Origin recognition complex subunit 3 (Orc3) in Rattus norvegicus

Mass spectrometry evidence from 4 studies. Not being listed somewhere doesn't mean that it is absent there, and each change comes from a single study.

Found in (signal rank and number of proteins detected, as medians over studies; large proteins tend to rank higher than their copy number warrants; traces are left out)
  R28 cells — rank 1800 of 4200 (1 study)
  INS-1E cells — rank 2800 of 10000 (1 study)
  heart primordium — rank 3600 of 7200 (1 study)
  primitive heart tube — rank 4300 of 7100 (1 study)
  neurointermediate lobe of pituitary — rank 5000 of 7800 (1 study)

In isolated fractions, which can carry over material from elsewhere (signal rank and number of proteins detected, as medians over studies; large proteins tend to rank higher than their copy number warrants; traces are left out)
  INS-1E cells, nucleus — rank 1200 of 9300 (1 study)
  INS-1E cells, membranes — rank 1500 of 9300 (1 study)

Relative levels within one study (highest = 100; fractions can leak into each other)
  fractions of INS-1E cells: nucleus 100, membranes 49, whole 23, cytoplasm 3

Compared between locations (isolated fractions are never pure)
  cytoplasm vs total lysate [Rattus norvegicus INS-1E cells]: 8.6x lower (n=3)
  membrane fraction vs total lysate [Rattus norvegicus INS-1E cells]: 1.7x higher (n=3)
  nucleus vs total lysate [Rattus norvegicus INS-1E cells]: 4.1x higher (n=3)